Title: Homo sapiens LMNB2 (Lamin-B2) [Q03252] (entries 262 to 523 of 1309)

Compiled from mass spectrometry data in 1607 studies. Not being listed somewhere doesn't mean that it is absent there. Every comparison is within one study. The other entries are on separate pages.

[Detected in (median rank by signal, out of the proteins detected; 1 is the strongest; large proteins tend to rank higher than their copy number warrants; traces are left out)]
  WPMY-1 cells — rank 250 of 3100 (1 study)
  liver sinusoidal endothelial cells — rank 370 of 6800 (1 study)
  IMR-90 cells — rank 390 of 7500 (1 study)
  PEO1 cells — rank 360 of 6300 (1 study)
  LPS141 cells — rank 370 of 6600 (1 study)
  colon cancer cells — rank 350 of 6100 (1 study)
  Calu-3 cells — rank 390 of 7400 (2 studies, 180 to 600)
  1321N1 cells — rank 470 of 11000 (1 study)
  vertebra — rank 340 of 5700 (1 study)
  pancreatic islets — rank 310 of 4700 (3 studies, 130 to 520)
  dental pulp — rank 140 of 870 (1 study)
  pancreatic duct-like organoids — rank 330 of 5200 (2 studies, 220 to 440)
  LS1034 cells — rank 410 of 7900 (1 study)
  SUM159PT cells — rank 340 of 5600 (6 studies, 200 to 860)
  telencephalic organoids — rank 360 of 5900 (1 study)
  RKO cells — rank 340 of 5200 (9 studies, middle half 270 to 420)
  decidua — rank 200 of 1900 (1 study)
  SaOS-2 cells — rank 340 of 5400 (2 studies, 76 to 610)
  PSN1 cells — rank 440 of 8900 (1 study)
  H9 embryonic stem cells — rank 320 of 4600 (1 study)
  HK-2 cells (Homo sapiens with Severe acute respiratory syndrome coronavirus 2) — rank 310 of 4300 (1 study)
  MFM223 and MDA-MB-231 cells — rank 390 of 6900 (1 study)
  IGROV1 cells — rank 340 of 5200 (1 study)
  SNU-C5 cells (Homo sapiens with Escherichia coli) — rank 450 of 9100 (1 study)
  skin fibroblasts — rank 300 of 4100 (9 studies, middle half 220 to 350)
  MEL202 R625G-DEG cells — rank 420 of 7900 (1 study)
  placenta barrier model — rank 400 of 7000 (1 study)
  COR-L24 cells — rank 440 of 8500 (1 study)
  OVCAR-3 cells — rank 410 of 7300 (3 studies, 320 to 670)
  NT2 cells — rank 380 of 6100 (2 studies, 370 to 380)
  NCI-H1568 cells — rank 410 of 7200 (1 study)
  leukemic stem/progenitor cells — rank 430 of 7800 (1 study)
  T24 cells — rank 320 of 4400 (4 studies, 170 to 490)
  olfactory mucosa — rank 280 of 3300 (1 study)
  SW1990 cells — rank 410 of 7000 (1 study)
  Ewing sarcoma xenograft tumors (Homo sapiens with Mus musculus) — rank 360 of 5600 (1 study)
  U937 cells — rank 360 of 5400 (6 studies, 160 to 840)
  CD34+ bone marrow cells — rank 310 of 4100 (1 study)
  CD8+ CAR-T cells — rank 390 of 6400 (1 study)
  ARPE-19 cells — rank 400 of 6600 (2 studies, 250 to 550)
  HPNE cells — rank 340 of 4900 (1 study)
  bone marrow stromal stem cells — rank 300 of 3700 (1 study)
  RPMI-8226 cells — rank 340 of 4900 (3 studies, 270 to 600)
  LNCaP-abl cells — rank 220 of 1900 (1 study)
  HFFF2 cells (Homo sapiens with Human betaherpesvirus 5) — rank 410 of 6800 (1 study)
  T-ALL cells — rank 350 of 4800 (2 studies, 330 to 360)
  22Rv1 cells — rank 360 of 5100 (9 studies, middle half 250 to 950)
  thoracic aorta — rank 410 of 6800 (1 study)
  WaGa cells (Homo sapiens with Merkel cell polyomavirus) — rank 320 of 4200 (1 study)
  Merkel cell carcinoma xenograft tumor (Homo sapiens with Mus musculus) — rank 520 of 11000 (1 study)
  lentoid bodies — rank 470 of 8700 (1 study)
  urothelial tumor cells — rank 310 of 3700 (1 study)
  osteoblasts — rank 420 of 7100 (1 study)
  pleura — rank 380 of 5500 (1 study)
  SNU-C5 cells — rank 450 of 8000 (1 study)
  enteroids — rank 400 of 6300 (1 study)
  OCI-Ly1 cells — rank 450 of 7900 (1 study)
  podocytes — rank 270 of 2900 (1 study)
  cultured cancer cells — rank 470 of 8300 (1 study)
  mesenchymal stem cells — rank 350 of 4800 (4 studies, 310 to 580)
  glioma stem cells — rank 430 of 7000 (3 studies, 310 to 560)
  Caco-2 cells (Homo sapiens with Severe acute respiratory syndrome coronavirus 2) — rank 360 of 5100 (4 studies, 340 to 440)
  LGG275 astrocytoma cells — rank 380 of 5300 (1 study)
  meningioma — rank 170 of 1100 (3 studies, 110 to 190)
  induced pluripotent stem cells — rank 430 of 7000 (20 studies, middle half 360 to 560)
  striatum — rank 150 of 840 (1 study)
  lung adenocarcinoma cells — rank 390 of 5600 (3 studies, 73 to 530)
  KG-1a cells — rank 400 of 6000 (1 study)
  glomeruli — rank 150 of 790 (5 studies, 86 to 210)
  PC-3 and PC-3M cells — rank 270 of 2600 (1 study)
  breast tumor — rank 300 of 3200 (9 studies, middle half 190 to 400)
  Calu-3 cells (Homo sapiens with Severe acute respiratory syndrome coronavirus 2) — rank 460 of 7400 (4 studies, 260 to 1100)
  HMC3 cells — rank 480 of 8100 (2 studies, 64 to 900)
  exocrine pancreas — rank 410 of 5800 (2 studies, 390 to 430)
  lung tumor — rank 370 of 4700 (5 studies, 280 to 570)
  brain organoids (Homo sapiens with Oropouche virus) — rank 390 of 5200 (1 study)
  MKL-1 cells (Homo sapiens with Merkel cell polyomavirus) — rank 340 of 3900 (1 study)
  MDA-MB-231 cells — rank 350 of 4200 (39 studies, middle half 190 to 560)
  SW480 cells — rank 440 of 6500 (9 studies, middle half 410 to 610)
  DU145 cells — rank 430 of 6200 (2 studies, 400 to 470)
  AML cells — rank 420 of 5800 (4 studies, 200 to 3100)
  bone marrow mesenchymal stem cells — rank 350 of 4000 (3 studies, 260 to 830)
  HepAD38 cells — rank 370 of 4400 (1 study)
  cerebellar white matter — rank 160 of 890 (1 study)
  lymph node — rank 250 of 2000 (1 study)
  KM12 cells — rank 410 of 5500 (2 studies, 280 to 540)
  pheochromocytoma cells — rank 330 of 3600 (1 study)
  A549 cells (Homo sapiens with Influenza A virus) — rank 510 of 8600 (3 studies, 260 to 880)
  HaCaT cells — rank 270 of 2300 (10 studies, middle half 200 to 330)
  prefrontal cortex — rank 390 of 5000 (2 studies, 210 to 580)
  HepG2 cells — rank 430 of 6000 (20 studies, middle half 280 to 580)
  HEL cells — rank 410 of 5500 (1 study)
  Huh7 cells (Homo sapiens with Severe acute respiratory syndrome coronavirus 2) — rank 430 of 5900 (2 studies, 280 to 580)
  Panc 10.05 cells — rank 420 of 5500 (1 study)
  GAMG cells — rank 470 of 7000 (2 studies, 360 to 580)
  A549-hACE2 cells (Homo sapiens with Severe acute respiratory syndrome coronavirus 2) — rank 460 of 6700 (1 study)
  AC16 cells — rank 460 of 6500 (2 studies, 390 to 530)
  BLM cells — rank 500 of 7700 (1 study)
  Huh7 cells — rank 480 of 6900 (13 studies, middle half 270 to 660)
  WM239A cells — rank 490 of 7200 (1 study)
  pelvis — rank 430 of 5400 (1 study)
  JeKo-1 cells — rank 430 of 5500 (1 study)
  Flp-In 293 cells — rank 510 of 7700 (1 study)
  ovarian clear cell carcinoma cells — rank 460 of 6100 (1 study)
  colon organoids — rank 340 of 3300 (3 studies, 300 to 880)
  293T cells — rank 430 of 5400 (2 studies, 240 to 610)
  metastatic pancreatic ductal adenocarcinoma tumor — rank 490 of 7000 (1 study)
  trigeminal ganglion — rank 280 of 2300 (1 study)
  dermal lymphatic endothelial cells — rank 400 of 4600 (1 study)
  EGI-1 cells — rank 450 of 5800 (1 study)
  transplanted colon organoids — rank 400 of 4700 (1 study)
  MRC-5 cells (Homo sapiens with Simian adenovirus Y25 with Severe acute respiratory syndrome coronavirus 2) — rank 450 of 5900 (1 study)
  VCaP cells — rank 470 of 6300 (2 studies, 260 to 670)
  U2OS cells — rank 410 of 4800 (20 studies, middle half 280 to 560)
  medulla-derived Silk-Ovarioids — rank 140 of 580 (1 study)
  prostate cancer organoids — rank 500 of 7100 (1 study)
  A549-hACE2 cells — rank 490 of 6700 (1 study)
  UM-UC-3 cells — rank 380 of 4100 (2 studies, 360 to 400)
  SW1463 cells — rank 550 of 8600 (1 study)
  neural stem cell spheroids — rank 310 of 2600 (1 study)
  iPSC-derived myoblasts — rank 450 of 5700 (1 study)
  THP-1 macrophages (Homo sapiens with Vaccinia virus) — rank 510 of 7200 (1 study)
  RPTEC/TERT1 cells — rank 350 of 3300 (2 studies, 310 to 380)
  kidney cortex — rank 340 of 3100 (3 studies, 200 to 420)
  olfactory bulb — rank 330 of 3000 (2 studies, 230 to 440)
  myoblasts (Homo sapiens with Zika virus) — rank 350 of 3300 (1 study)
  endothelial colony forming cells — rank 550 of 8300 (1 study)
  trophoblast stem cells — rank 440 of 5200 (2 studies, 330 to 550)
  myoblasts — rank 360 of 3400 (1 study)
  EOL-1 cells — rank 470 of 5900 (1 study)
  MV4-11 cells — rank 490 of 6300 (6 studies, 170 to 630)
  HT-29 cells — rank 530 of 7500 (5 studies, 230 to 870)
  KM12C cells — rank 500 of 6800 (1 study)
  B cells — rank 300 of 2400 (2 studies, 130 to 470)
  LX-2 cells — rank 530 of 7300 (2 studies, 330 to 730)
  colon — rank 400 of 4300 (9 studies, middle half 220 to 470)
  A2780 cells — rank 480 of 6100 (4 studies, 310 to 620)
  SK-MEL-2 cells — rank 500 of 6600 (1 study)
  brain endothelial cells — rank 570 of 8500 (1 study)
  synovial fibroblasts — rank 400 of 4100 (2 studies)
  glioblastoma — rank 370 of 3400 (8 studies, middle half 220 to 700)
  pancreas — rank 370 of 3600 (6 studies, 130 to 600)
  neutrophils — rank 340 of 2900 (5 studies, 120 to 690)
  HLE-B3 cells — rank 430 of 4600 (1 study)
  lateral ganglionic eminence — rank 180 of 770 (1 study)
  anterior lens capsule — rank 460 of 5500 (1 study)
  HBEC3-KT cells — rank 430 of 4600 (1 study)
  skin-derived mast cells — rank 400 of 4100 (1 study)
  brain microvascular endothelial cells — rank 440 of 4900 (5 studies, 190 to 520)
  DLD-1 cells — rank 390 of 3800 (9 studies, middle half 260 to 480)
  A1847 cells — rank 420 of 4400 (1 study)
  U-87 MG cells — rank 460 of 5200 (4 studies, 330 to 680)
  coronary artery smooth muscle cells — rank 380 of 3600 (2 studies, 130 to 640)
  T-REx-293 cells — rank 540 of 7100 (2 studies, 460 to 610)
  HEK293 Flp-In cells — rank 590 of 8400 (1 study)
  CD4+ CAR-T cells — rank 460 of 5100 (1 study)
  RC-K8 cells — rank 570 of 7800 (1 study)
  oral squamous cell carcinoma tissue — rank 260 of 1700 (1 study)
  intrahepatic cholangiocarcinoma cell lines — rank 330 of 2700 (1 study)
  cortex-derived Silk-Ovarioids — rank 160 of 580 (1 study)
  HSC-6 cells — rank 370 of 3200 (1 study)
  iPSC-derived dopaminergic neurons — rank 600 of 8800 (1 study)
  iPSC-derived midbrain dopaminergic neurons — rank 530 of 6800 (2 studies, 530 to 540)
  articular chondrocytes — rank 410 of 4000 (2 studies, 390 to 430)
  cardiac endothelial cells — rank 600 of 8400 (1 study)
  ascending colon — rank 310 of 2300 (1 study)
  muscle-tendon tissue — rank 360 of 3000 (1 study)
  colon mucosa — rank 400 of 3700 (4 studies, 200 to 450)
  cholangiocytes — rank 570 of 7500 (1 study)
  tubulointerstitium — rank 240 of 1300 (1 study)
  hTERT RPE-1 cells — rank 560 of 7100 (3 studies, 280 to 740)
  ReN-derived astrocytes — rank 320 of 2300 (1 study)
  KM12SM cells — rank 540 of 6700 (1 study)
  SUIT-2 cells — rank 320 of 2300 (2 studies, 260 to 370)
  iPSC-derived cardiomyocytes — rank 450 of 4600 (8 studies, middle half 350 to 580)
  testicular peritubular cells — rank 340 of 2600 (2 studies, 320 to 350)
  LS174T cells — rank 460 of 4700 (2 studies, 410 to 500)
  brain — rank 460 of 4700 (5 studies, 390 to 1400)
  coronary artery endothelial cells — rank 420 of 3900 (4 studies, 180 to 680)
  HUVEC — rank 530 of 6300 (6 studies, 340 to 1000)
  pelvis bone marrow — rank 500 of 5500 (1 study)
  patient-derived glioblastoma cells — rank 430 of 4100 (1 study)
  differentiated neurons — rank 380 of 3200 (1 study)
  hippocampus — rank 430 of 4100 (4 studies, 300 to 1200)
  OPM-2 cells — rank 610 of 8100 (1 study)
  trophectoderm stem cells — rank 370 of 3000 (1 study)
  HEK293T cells (Homo sapiens with Severe acute respiratory syndrome coronavirus 2) — rank 490 of 5200 (1 study)
  left atrium — rank 490 of 5300 (1 study)
  SK-BR-3 cells — rank 510 of 5600 (3 studies, 300 to 1400)
  BeWo b30 cells — rank 430 of 4000 (1 study)
  left atrial appendage — rank 320 of 2200 (1 study)
  prostate cancer cells — rank 460 of 4500 (4 studies, 110 to 900)
  colorectal cancer organoids — rank 460 of 4600 (4 studies, 370 to 590)
  kidney endothelial cells — rank 630 of 8500 (1 study)
  visceral adipose tissue — rank 330 of 2300 (3 studies, 290 to 630)
  PL45 cells — rank 340 of 2500 (1 study)
  lymph node perfusate — rank 260 of 1500 (1 study)
  Panc-1 cells — rank 500 of 5300 (7 studies, 110 to 1300)
  NLF cells — rank 410 of 3600 (1 study)
  HL-60 cells — rank 470 of 4600 (6 studies, 240 to 850)
  blood neutrophils — rank 430 of 3800 (9 studies, middle half 400 to 600)
  blood outgrowth endothelial cells — rank 640 of 8300 (1 study)
  melanoma — rank 600 of 7300 (3 studies, 220 to 5000)
  medial ganglionic eminence — rank 190 of 760 (1 study)
  HEK293 cells — rank 510 of 5400 (53 studies, middle half 340 to 790)
  neuroepithelial stem cells — rank 400 of 3200 (1 study)
  SW620 cells — rank 500 of 5000 (6 studies, 210 to 660)
  A431 cells — rank 550 of 6200 (4 studies, 97 to 670)
  OCI-AML5 cells — rank 540 of 5900 (1 study)
  liver endothelial cells — rank 650 of 8400 (1 study)
  lung endothelial cells — rank 650 of 8500 (1 study)
  H4 cells — rank 500 of 5100 (1 study)
  HFE cells — rank 290 of 1700 (1 study)
  pancreatic tumor stroma — rank 310 of 1900 (1 study)
  soleus muscle — rank 480 of 4700 (2 studies, 400 to 570)
  colon submucosa/wall — rank 390 of 3000 (1 study)
  WI-38 cells — rank 360 of 2500 (1 study)
  A-498 cells — rank 520 of 5300 (2 studies, 250 to 790)
  T cells — rank 440 of 3700 (7 studies, 120 to 850)
  kidney — rank 370 of 2700 (10 studies, middle half 320 to 540)
  paraganglioma — rank 420 of 3500 (1 study)
  gingival fibroblasts (Homo sapiens with Human alphaherpesvirus 1) — rank 520 of 5200 (1 study)
  ES-2 cells — rank 500 of 4800 (1 study)
  SiHa cells (Homo sapiens with Human papillomavirus type 16) — rank 450 of 3900 (1 study)
  OCI-AML3 cells — rank 480 of 4300 (3 studies, 340 to 910)
  iPS cells — rank 420 of 3400 (5 studies, 350 to 480)
  foreskin fibroblasts — rank 400 of 3000 (3 studies, 190 to 650)
  hepatic stellate cells — rank 580 of 6400 (1 study)
  urinary bladder — rank 400 of 3100 (2 studies, 130 to 670)
  epidermis — rank 310 of 1900 (5 studies, 140 to 640)
  bronchial epithelial cells — rank 440 of 3700 (3 studies, 260 to 670)
  A549 cells — rank 580 of 6300 (28 studies, middle half 400 to 1100)
  bile duct — rank 380 of 2800 (2 studies, 120 to 650)
  stem cell-derived cardiomyocyte aggregates — rank 460 of 4000 (1 study)
  MDA-MB-231-LM2 cells — rank 550 of 5600 (1 study)
  RS4;11 cells — rank 560 of 5800 (1 study)
  subplate — rank 210 of 830 (1 study)
  bone marrow mesenchymal stromal cells — rank 510 of 4800 (2 studies, 480 to 550)
  CuFi-5 cells — rank 450 of 3700 (1 study)
  activated CD4+ T cells — rank 430 of 3400 (1 study)
  colorectal tumor — rank 470 of 4000 (5 studies, 410 to 700)
  ML-2 cells — rank 570 of 5800 (1 study)
  HEK293T cells — rank 540 of 5300 (45 studies, middle half 370 to 780)
  MRC-5 cells — rank 440 of 3500 (3 studies, 330 to 590)
  KARPAS-45 cells — rank 430 of 3400 (1 study)
  dermal fibroblasts — rank 550 of 5300 (10 studies, middle half 280 to 660)
  Capan-2 cells — rank 370 of 2400 (3 studies, 220 to 520)
  low-density neutrophils — rank 430 of 3200 (1 study)
  Huh1 cells — rank 580 of 5900 (2 studies, 440 to 710)
  SGBS preadipocytes — rank 380 of 2600 (1 study)
  LUHMES cells — rank 520 of 4700 (2 studies, 280 to 760)
  myocardium — rank 400 of 2800 (1 study)
  intestinal epithelial cell monolayers — rank 560 of 5500 (1 study)
  OE19 cells — rank 430 of 3200 (1 study)
  AsPC-1 cells — rank 480 of 4000 (3 studies, 190 to 1000)
  B-ALL cells — rank 320 of 1800 (1 study)
  MOLM-13 cells — rank 530 of 4800 (4 studies, 410 to 1000)
  HFF-1 cells — rank 520 of 4700 (4 studies, 220 to 930)
  HMy2.C1R cells — rank 670 of 7700 (1 study)
  SD-1 cells — rank 580 of 5700 (1 study)
  PL-21 cells — rank 580 of 5700 (1 study)
  A375 cells — rank 590 of 5900 (14 studies, middle half 420 to 750)